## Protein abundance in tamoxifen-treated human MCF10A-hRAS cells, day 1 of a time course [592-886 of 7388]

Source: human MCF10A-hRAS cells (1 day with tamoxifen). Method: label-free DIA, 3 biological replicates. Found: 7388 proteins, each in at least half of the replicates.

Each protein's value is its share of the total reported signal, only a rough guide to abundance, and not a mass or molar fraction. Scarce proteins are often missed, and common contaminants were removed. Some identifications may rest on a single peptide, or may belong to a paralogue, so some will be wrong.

Rank,Gene,Accession,Name,Amount (%)
592,VASP,P50552,Vasodilator-stimulated phosphoprotein,0.025
593,EIF3D,O15371,Eukaryotic translation initiation factor 3 subunit D,0.025
594,CDH1,P12830,Cadherin-1,0.025
595,GTPBP4,Q9BZE4,GTP-binding protein 4,0.024
596,CYB5R3,P00387,NADH-cytochrome b5 reductase 3,0.024
597,ZYX,Q15942,Zyxin,0.024
598,ATP5PD,O75947,"ATP synthase peripheral stalk subunit d, mitochondrial",0.024
599,NDUFS1,P28331,"NADH-ubiquinone oxidoreductase 75 kDa subunit, mitochondrial",0.024
600,TBCA,O75347,Tubulin-specific chaperone A,0.024
601,DPP3,Q9NY33,Dipeptidyl peptidase 3,0.024
602,HNRNPF,P52597,Heterogeneous nuclear ribonucleoprotein F,0.024
603,MAPRE1,Q15691,Microtubule-associated protein RP/EB family member 1,0.024
604,TMOD3,Q9NYL9,Tropomodulin-3,0.024
605,FBL,P22087,rRNA 2'-O-methyltransferase fibrillarin,0.024
606,PSMD12,O00232,26S proteasome non-ATPase regulatory subunit 12,0.024
607,SRM,P19623,Spermidine synthase,0.024
608,VAT1,Q99536,Synaptic vesicle membrane protein VAT-1 homolog,0.024
609,RANGAP1,P46060,Ran GTPase-activating protein 1,0.024
610,PITRM1,Q5JRX3,"Presequence protease, mitochondrial",0.024
611,RPS26,P62854,Small ribosomal subunit protein eS26,0.024
612,UPF1,Q92900,Regulator of nonsense transcripts 1,0.024
613,RAB14,P61106,Ras-related protein Rab-14,0.024
614,DDB1,Q16531,DNA damage-binding protein 1,0.024
615,LMNB2,Q03252,Lamin-B2,0.023
616,ACSL3,O95573,Fatty acid CoA ligase Acsl3,0.023
617,CCDC93,Q567U6,Coiled-coil domain-containing protein 93,0.023
618,RAB5C,P51148,Ras-related protein Rab-5C,0.023
619,CYC1,P08574,"Cytochrome c1, heme protein, mitochondrial",0.023
620,PPP1CC,P36873,Serine/threonine-protein phosphatase PP1-gamma catalytic subunit,0.023
621,HUWE1,Q7Z6Z7,E3 ubiquitin-protein ligase HUWE1,0.023
622,PSME3,P61289,Proteasome activator complex subunit 3,0.023
623,BOLA2,Q9H3K6,BolA-like protein 2,0.023
624,KRAS,P01116,GTPase KRas,0.023
625,JPT2,Q9H910,Jupiter microtubule associated homolog 2,0.023
626,VPS35,Q96QK1,Vacuolar protein sorting-associated protein 35,0.023
627,RNH1,P13489,Ribonuclease inhibitor,0.023
628,SNRNP70,P08621,U1 small nuclear ribonucleoprotein 70 kDa,0.023
629,PDCD11,Q14690,Protein RRP5 homolog,0.023
630,UQCRFS1,P47985,"Cytochrome b-c1 complex subunit Rieske, mitochondrial",0.023
631,LRRC47,Q8N1G4,Leucine-rich repeat-containing protein 47,0.023
632,TUBB4A,P04350,Tubulin beta-4A chain,0.023
633,NHERF1,O14745,Na(+)/H(+) exchange regulatory cofactor NHE-RF1,0.023
634,DNM2,P50570,Dynamin-2,0.023
635,HMGA1,P17096,High mobility group protein HMG-I/HMG-Y,0.023
636,NSUN2,Q08J23,RNA cytosine C(5)-methyltransferase NSUN2,0.023
637,HMGCS1,Q01581,"Hydroxymethylglutaryl-CoA synthase, cytoplasmic",0.023
638,DDT,P30046,D-dopachrome decarboxylase,0.023
639,STRAP,Q9Y3F4,Serine-threonine kinase receptor-associated protein,0.023
640,EIF4A3,P38919,Eukaryotic initiation factor 4A-III,0.023
641,FDPS,P14324,Farnesyl pyrophosphate synthase,0.023
642,PSMD6,Q15008,26S proteasome non-ATPase regulatory subunit 6,0.022
643,ALDH7A1,P49419,Alpha-aminoadipic semialdehyde dehydrogenase,0.022
644,ACTR1A,P61163,Alpha-centractin,0.022
645,CLUH,A0A494C0R8,Clustered mitochondria protein homolog,0.022
646,EIF2S2,P20042,Eukaryotic translation initiation factor 2 subunit 2,0.022
647,SDHB,P21912,"Succinate dehydrogenase [ubiquinone] iron-sulfur subunit, mitochondrial",0.022
648,SUPT16H,Q9Y5B9,FACT complex subunit SPT16,0.022
649,UBAP2L,Q14157,Ubiquitin-associated protein 2-like,0.022
650,TCOF1,E7ETY2,Treacle protein,0.022
651,FUS,P35637,RNA-binding protein FUS,0.022
652,LMNB1,P20700,Lamin-B1,0.022
653,RNPEP,Q9H4A4,Aminopeptidase B,0.022
654,ADIRF,Q15847,Adipogenesis regulatory factor,0.022
655,SLC26A6,Q9BXS9,Solute carrier family 26 member 6,0.022
656,RPS21,P63220,Small ribosomal subunit protein eS21,0.022
657,DLAT,P10515,"Dihydrolipoyllysine-residue acetyltransferase component of pyruvate dehydrogenase complex, mitochondrial",0.022
658,HSPA4L,O95757,Heat shock 70 kDa protein 4L,0.022
659,MAD1L1,Q9Y6D9,Mitotic spindle assembly checkpoint protein MAD1,0.022
660,NAPA,P54920,Alpha-soluble NSF attachment protein,0.022
661,YWHAG,P61981,14-3-3 protein gamma,0.022
662,AIMP1,Q12904,Aminoacyl tRNA synthase complex-interacting multifunctional protein 1,0.022
663,GET3,O43681,ATPase GET3,0.022
664,MARS1,P56192,"Methionine--tRNA ligase, cytoplasmic",0.022
665,ECHS1,P30084,"Enoyl-CoA hydratase, mitochondrial",0.022
666,APMAP,Q9HDC9,Adipocyte plasma membrane-associated protein,0.022
667,VPS4B,O75351,Vacuolar protein sorting-associated protein 4B,0.022
668,TNS4,Q8IZW8,Tensin-4,0.021
669,GTF2I,P78347,General transcription factor II-I,0.021
670,UBR4,Q5T4S7,E3 ubiquitin-protein ligase UBR4,0.021
671,EIF3F,O00303,Eukaryotic translation initiation factor 3 subunit F,0.021
672,GRPEL1,Q9HAV7,"GrpE protein homolog 1, mitochondrial",0.021
673,PSMA6,P60900,Proteasome subunit alpha type-6,0.021
674,FTH1,P02794,Ferritin heavy chain,0.021
675,IDE,P14735,Insulin-degrading enzyme,0.021
676,CSDE1,O75534,Cold shock domain-containing protein E1,0.021
677,PDLIM5,Q96HC4,PDZ and LIM domain protein 5,0.021
678,XRN2,Q9H0D6,5'-3' exoribonuclease 2,0.021
679,CDV3,Q9UKY7,Protein CDV3 homolog,0.021
680,FABP5,Q01469,Fatty acid-binding protein 5,0.021
681,RBBP7,Q16576,Histone-binding protein RBBP7,0.021
682,VDAC3,Q9Y277,Non-selective voltage-gated ion channel VDAC3,0.021
683,ESD,P10768,S-formylglutathione hydrolase,0.021
684,GFUS,Q13630,GDP-L-fucose synthase,0.021
685,SORD,Q00796,Sorbitol dehydrogenase,0.021
686,DST,Q03001,Dystonin,0.021
687,TNKS1BP1,Q9C0C2,182 kDa tankyrase-1-binding protein,0.021
688,GFPT1,Q06210,Glutamine--fructose-6-phosphate aminotransferase [isomerizing] 1,0.021
689,EIF3I,Q13347,Eukaryotic translation initiation factor 3 subunit I,0.021
690,AKR1B1,P15121,Aldo-keto reductase family 1 member B1,0.021
691,ARF4,P18085,ADP-ribosylation factor 4,0.021
692,RANBP2,P49792,E3 SUMO-protein ligase RanBP2,0.021
693,SHC1,P29353,SHC-transforming protein 1,0.02
694,NUP93,Q8N1F7,Nuclear pore complex protein Nup93,0.02
695,PRPF4,O43172,U4/U6 small nuclear ribonucleoprotein Prp4,0.02
696,PKP3,Q9Y446,Plakophilin-3,0.02
697,NNMT,P40261,Nicotinamide N-methyltransferase,0.02
698,PDLIM7,Q9NR12,PDZ and LIM domain protein 7,0.02
699,CDC42,P60953,Cell division control protein 42 homolog,0.02
700,PSMA4,P25789,Proteasome subunit alpha type-4,0.02
701,CDC37,Q16543,Hsp90 co-chaperone Cdc37,0.02
702,ATL3,Q6DD88,Atlastin-3,0.02
703,PPP1R13L,Q8WUF5,RelA-associated inhibitor,0.02
704,TXNDC17,Q9BRA2,Thioredoxin domain-containing protein 17,0.02
705,PDLIM1,O00151,PDZ and LIM domain protein 1,0.02
706,NSFL1C,Q9UNZ2,NSFL1 cofactor p47,0.02
707,USP14,P54578,Ubiquitin carboxyl-terminal hydrolase 14,0.02
708,UPP1,Q16831,Uridine phosphorylase 1,0.02
709,SSBP1,Q04837,"Single-stranded DNA-binding protein, mitochondrial",0.02
710,TMED10,P49755,Transmembrane emp24 domain-containing protein 10,0.02
711,TUBAL3,A6NHL2,Tubulin alpha chain-like 3,0.02
712,NOP56,O00567,Nucleolar protein 56,0.02
713,ECPAS,Q5VYK3,Proteasome adapter and scaffold protein ECM29,0.02
714,SSRP1,Q08945,FACT complex subunit SSRP1,0.02
715,DBN1,Q16643,Drebrin,0.02
716,PYGL,P06737,"Glycogen phosphorylase, liver form",0.02
717,TOMM40,O96008,Mitochondrial import receptor subunit TOM40 homolog,0.02
718,CAPZA2,P47755,F-actin-capping protein subunit alpha-2,0.02
719,GSTK1,Q9Y2Q3,Glutathione S-transferase kappa 1,0.02
720,EIF3H,O15372,Eukaryotic translation initiation factor 3 subunit H,0.02
721,NOP2,P46087,28S rRNA (cytosine(4447)-C(5))-methyltransferase,0.019
722,IDH3A,P50213,"Isocitrate dehydrogenase [NAD] subunit alpha, mitochondrial",0.019
723,UBE4B,O95155,Ubiquitin conjugation factor E4 B,0.019
724,ECH1,Q13011,"Delta(3,5)-Delta(2,4)-dienoyl-CoA isomerase, mitochondrial",0.019
725,NOMO3/NOMO2,P69849,BOS complex subunit NOMO3,0.019
726,PNPT1,Q8TCS8,"Polyribonucleotide nucleotidyltransferase 1, mitochondrial",0.019
727,RAD23B,P54727,UV excision repair protein RAD23 homolog B,0.019
728,PPP2CB,P62714,Serine/threonine-protein phosphatase 2A catalytic subunit beta isoform,0.019
729,STAU1,O95793,Double-stranded RNA-binding protein Staufen homolog 1,0.019
730,SUCLG2,Q96I99,"Succinate--CoA ligase [GDP-forming] subunit beta, mitochondrial",0.019
731,VAPA,Q9P0L0,Vesicle-associated membrane protein-associated protein A,0.019
732,SLC1A5,Q15758,Neutral amino acid transporter B(0),0.019
733,SLC7A5,Q01650,Large neutral amino acids transporter small subunit 1,0.019
734,SNRNP40,Q96DI7,U5 small nuclear ribonucleoprotein 40 kDa protein,0.019
735,ARPC3,O15145,Actin-related protein 2/3 complex subunit 3,0.019
736,SNRPD2,P62316,Small nuclear ribonucleoprotein Sm D2,0.019
737,PABPC4,A0A7I2V4L7,Polyadenylate-binding protein 4,0.019
738,SNRPA,P09012,U1 small nuclear ribonucleoprotein A,0.019
739,PSMB2,P49721,Proteasome subunit beta type-2,0.019
740,SNRPB/SNRPN,P14678,Small nuclear ribonucleoprotein-associated proteins B and B',0.019
741,NAP1L4,Q99733,Nucleosome assembly protein 1-like 4,0.019
742,RCC1,P18754,Regulator of chromosome condensation,0.019
743,IPO4,Q8TEX9,Importin-4,0.019
744,ALCAM,Q13740,CD166 antigen,0.019
745,PAFAH1B2,P68402,Platelet-activating factor acetylhydrolase IB subunit alpha2,0.019
746,MISP,Q8IVT2,Mitotic interactor and substrate of PLK1,0.019
747,RAB1A,P62820,Ras-related protein Rab-1A,0.019
748,ACAT2,Q9BWD1,"Acetyl-CoA acetyltransferase, cytosolic",0.019
749,AK4,P27144,"Adenylate kinase 4, mitochondrial",0.018
750,PSMA5,P28066,Proteasome subunit alpha type-5,0.018
751,PGLS,O95336,6-phosphogluconolactonase,0.018
752,TFG,Q92734,Protein TFG,0.018
753,DHRS4,Q9BTZ2,Dehydrogenase/reductase SDR family member 4,0.018
754,PPP2R2A,P63151,Serine/threonine-protein phosphatase 2A 55 kDa regulatory subunit B alpha isoform,0.018
755,PNN,Q9H307,Pinin,0.018
756,HSD17B10,Q99714,3-hydroxyacyl-CoA dehydrogenase type-2,0.018
757,EGFR,P00533,Epidermal growth factor receptor,0.018
758,CKAP5,Q14008,Cytoskeleton-associated protein 5,0.018
759,DNAJA1,P31689,DnaJ homolog subfamily A member 1,0.018
760,NSDHL,Q15738,"Sterol-4-alpha-carboxylate 3-dehydrogenase, decarboxylating",0.018
761,SDHA,P31040,"Succinate dehydrogenase [ubiquinone] flavoprotein subunit, mitochondrial",0.018
762,TNPO1,Q92973,Transportin-1,0.018
763,CMPK1,P30085,UMP-CMP kinase,0.018
764,ANP32B,Q92688,Acidic leucine-rich nuclear phosphoprotein 32 family member B,0.018
765,UBE2L3,P68036,Ubiquitin-conjugating enzyme E2 L3,0.018
766,STOML2,Q9UJZ1,"Stomatin-like protein 2, mitochondrial",0.018
767,VPS26A,O75436,Vacuolar protein sorting-associated protein 26A,0.018
768,AIFM1,O95831,"Apoptosis-inducing factor 1, mitochondrial",0.018
769,GPD2,P43304,"Glycerol-3-phosphate dehydrogenase, mitochondrial",0.018
770,SPTBN2,O15020,"Spectrin beta chain, non-erythrocytic 2",0.018
771,ACO1,P21399,Cytoplasmic aconitate hydratase,0.018
772,SNRPD3,P62318,Small nuclear ribonucleoprotein Sm D3,0.018
773,NAT10,Q9H0A0,RNA cytidine acetyltransferase,0.018
774,AK1,P00568,Adenylate kinase isoenzyme 1,0.018
775,PSMB5,P28074,Proteasome subunit beta type-5,0.018
776,UAP1,Q16222,UDP-N-acetylhexosamine pyrophosphorylase,0.017
777,DIS3,Q9Y2L1,Exosome complex exonuclease RRP44,0.017
778,BCAP31,P51572,B-cell receptor-associated protein 31,0.017
779,PSMA3,P25788,Proteasome subunit alpha type-3,0.017
780,EIF3G,O75821,Eukaryotic translation initiation factor 3 subunit G,0.017
781,MYO1B,O43795,Unconventional myosin-Ib,0.017
782,CRLF3,Q8IUI8,Cytokine receptor-like factor 3,0.017
783,PSMD7,P51665,26S proteasome non-ATPase regulatory subunit 7,0.017
784,SDCBP,O00560,Syntenin-1,0.017
785,UQCRB,P14927,Cytochrome b-c1 complex subunit 7,0.017
786,PRMT5,O14744,Protein arginine N-methyltransferase 5,0.017
787,CYCS,P99999,Cytochrome c,0.017
788,PRPF19,Q9UMS4,Pre-mRNA-processing factor 19,0.017
789,PPA2,Q9H2U2,"Inorganic pyrophosphatase 2, mitochondrial",0.017
790,ATP5PB,P24539,"ATP synthase peripheral stalk subunit b, mitochondrial",0.017
791,A0A1W2PNV4,A0A1W2PNV4,Actin-related protein 2/3 complex subunit 1A,0.017
792,ATP5ME,P56385,"ATP synthase F(0) complex subunit e, mitochondrial",0.017
793,CAV1,Q03135,Caveolin-1,0.017
794,EHD4,Q9H223,EH domain-containing protein 4,0.017
795,EPHA2,P29317,Ephrin type-A receptor 2,0.017
796,MYO1E,Q12965,Unconventional myosin-Ie,0.017
797,LONP1,K7EKE6,"Lon protease homolog, mitochondrial",0.017
798,DHX30,Q7L2E3,ATP-dependent RNA helicase DHX30,0.017
799,OXSR1,O95747,Serine/threonine-protein kinase OSR1,0.017
800,NAA15,Q9BXJ9,"N-alpha-acetyltransferase 15, NatA auxiliary subunit",0.017
801,DCTN1,E7EX90,Dynactin subunit 1,0.017
802,ACTA1,P68133,"Actin, alpha skeletal muscle",0.017
803,PLOD2,O00469,"Procollagen-lysine,2-oxoglutarate 5-dioxygenase 2",0.017
804,CRYBG1,Q9Y4K1,Beta/gamma crystallin domain-containing protein 1,0.017
805,RPS27L,Q71UM5,Ribosomal protein eS27-like,0.017
806,CTPS1,P17812,CTP synthase 1,0.017
807,NUMA1,Q14980,Nuclear mitotic apparatus protein 1,0.017
808,YWHAQ,P27348,14-3-3 protein theta,0.017
809,TUBB2B,Q9BVA1,Tubulin beta-2B chain,0.017
810,CYRIB,Q9NUQ9,CYFIP-related Rac1 interactor B,0.017
811,RCN1,Q15293,Reticulocalbin-1,0.016
812,TJP1,Q07157,Tight junction protein 1,0.016
813,PDHB,P11177,"Pyruvate dehydrogenase E1 component subunit beta, mitochondrial",0.016
814,NOP58,Q9Y2X3,Nucleolar protein 58,0.016
815,ITPR3,Q14573,"Inositol 1,4,5-trisphosphate-gated calcium channel ITPR3",0.016
816,MACROH2A2,Q9P0M6,Core histone macro-H2A.2,0.016
817,SAR1B,Q9Y6B6,Small COPII coat GTPase SAR1B,0.016
818,CSNK2A1,P68400,Casein kinase II subunit alpha,0.016
819,SNX3,O60493,Sorting nexin-3,0.016
820,PSMD14,O00487,26S proteasome non-ATPase regulatory subunit 14,0.016
821,AP1B1,Q10567,AP-1 complex subunit beta-1,0.016
822,PMPCB,O75439,Mitochondrial-processing peptidase subunit beta,0.016
823,SERPINB6,P35237,Serpin B6,0.016
824,IDH3B,O43837,"Isocitrate dehydrogenase [NAD] subunit beta, mitochondrial",0.016
825,MCM3,P25205,DNA replication licensing factor MCM3,0.016
826,ATXN2L,Q8WWM7,Ataxin-2-like protein,0.016
827,PFKM,P08237,"ATP-dependent 6-phosphofructokinase, muscle type",0.016
828,PGM3,O95394,Phosphoacetylglucosamine mutase,0.016
829,H2AZ1/H2AZ2,P0C0S5,Histone H2A.Z,0.016
830,MYH14,Q7Z406,Myosin-14,0.016
831,PLOD3,O60568,Multifunctional procollagen lysine hydroxylase and glycosyltransferase LH3,0.016
832,ITGA3,P26006,Integrin alpha-3,0.016
833,INF2,Q27J81,Inverted formin-2,0.016
834,SF3A1,Q15459,Splicing factor 3A subunit 1,0.016
835,SQLE,Q14534,Squalene monooxygenase,0.016
836,UBE2I,H3BQQ9,SUMO-conjugating enzyme UBC9,0.016
837,COMT,P21964,Catechol O-methyltransferase,0.016
838,RTRAF,Q9Y224,"RNA transcription, translation and transport factor protein",0.016
839,MVD,P53602,Diphosphomevalonate decarboxylase,0.016
840,PREP,P48147,Prolyl endopeptidase,0.016
841,STMN1,P16949,Stathmin,0.016
842,MRPL12,P52815,Large ribosomal subunit protein bL12m,0.016
843,PPID,Q08752,Peptidyl-prolyl cis-trans isomerase D,0.016
844,POR,P16435,NADPH--cytochrome P450 reductase,0.016
845,NUCB1,Q02818,Nucleobindin-1,0.016
846,CHD4,Q14839,Chromodomain-helicase-DNA-binding protein 4,0.016
847,SFXN1,Q9H9B4,Sideroflexin-1,0.016
848,GYS1,P13807,"Glycogen [starch] synthase, muscle",0.016
849,WTAP,Q15007,Pre-mRNA-splicing regulator WTAP,0.016
850,DDX6,P26196,Probable ATP-dependent RNA helicase DDX6,0.016
851,PDXDC1,Q6P996,Pyridoxal-dependent decarboxylase domain-containing protein 1,0.016
852,BAIAP2,Q9UQB8,BAR/IMD domain-containing adapter protein 2,0.016
853,TJP2,Q9UDY2,Tight junction protein 2,0.016
854,SRSF7,Q16629,Serine/arginine-rich splicing factor 7,0.016
855,BAG6,P46379,Large proline-rich protein BAG6,0.015
856,GSS,P48637,Glutathione synthetase,0.015
857,EIF2A,Q9BY44,Eukaryotic translation initiation factor 2A,0.015
858,PSMD8,R4GMR5,26S proteasome non-ATPase regulatory subunit 8,0.015
859,FARSB,Q9NSD9,Phenylalanine--tRNA ligase beta subunit,0.015
860,BAG3,O95817,BAG family molecular chaperone regulator 3,0.015
861,UBA6,A0AVT1,Ubiquitin-like modifier-activating enzyme 6,0.015
862,SH3KBP1,Q96B97,SH3 domain-containing kinase-binding protein 1,0.015
863,ERP44,Q9BS26,Endoplasmic reticulum resident protein 44,0.015
864,ATP1B1,P05026,Sodium/potassium-transporting ATPase subunit beta-1,0.015
865,SLC25A24,Q6NUK1,Mitochondrial adenyl nucleotide antiporter SLC25A24,0.015
866,USO1,O60763,General vesicular transport factor p115,0.015
867,ACTA2,P62736,"Actin, aortic smooth muscle",0.015
868,PC,P11498,"Pyruvate carboxylase, mitochondrial",0.015
869,FARSA,Q9Y285,Phenylalanine--tRNA ligase alpha subunit,0.015
870,DDX46,Q7L014,Probable ATP-dependent RNA helicase DDX46,0.015
871,SARS1,P49591,"Serine--tRNA ligase, cytoplasmic",0.015
872,PRRC2C,E7EPN9,Protein PRRC2C,0.015
873,CALD1,E7EX44,Caldesmon,0.015
874,PSMB3,P49720,Proteasome subunit beta type-3,0.015
875,NDUFA9,Q16795,"NADH dehydrogenase [ubiquinone] 1 alpha subcomplex subunit 9, mitochondrial",0.015
876,MAOA,P21397,Amine oxidase [flavin-containing] A,0.015
877,NEDD8,Q15843,Ubiquitin-like protein NEDD8,0.015
878,DDAH2,O95865,Putative hydrolase DDAH2,0.015
879,PSME2,Q9UL46,Proteasome activator complex subunit 2,0.015
880,MTCH2,Q9Y6C9,Mitochondrial carrier homolog 2,0.015
881,JPT1,Q9UK76,Jupiter microtubule associated homolog 1,0.015
882,API5,Q9BZZ5,Apoptosis inhibitor 5,0.015
883,TWF1,Q12792,Twinfilin-1,0.015
884,ITGA2,P17301,Integrin alpha-2,0.015
885,SLC25A13,Q9UJS0,"Electrogenic aspartate/glutamate antiporter SLC25A13, mitochondrial",0.015
886,PFDN2,Q9UHV9,Prefoldin subunit 2,0.015